**FASTKD2 RAP domain-containing protein in Gallus gallus**

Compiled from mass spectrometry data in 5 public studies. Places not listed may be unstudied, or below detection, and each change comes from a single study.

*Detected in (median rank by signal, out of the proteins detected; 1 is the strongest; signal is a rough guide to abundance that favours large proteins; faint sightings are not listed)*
- DT40 cells [#1600 of 5100 (2 studies, 1500 to 1800)]
- midbrain [#2800 of 5800 (1 study)]
- chondrogenic micromass culture [#2900 of 5900 (1 study)]

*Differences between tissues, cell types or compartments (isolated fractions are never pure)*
- migrasomes (trypsin) vs cell body — Gallus gallus embryo cells — 1.8-fold higher (n=2)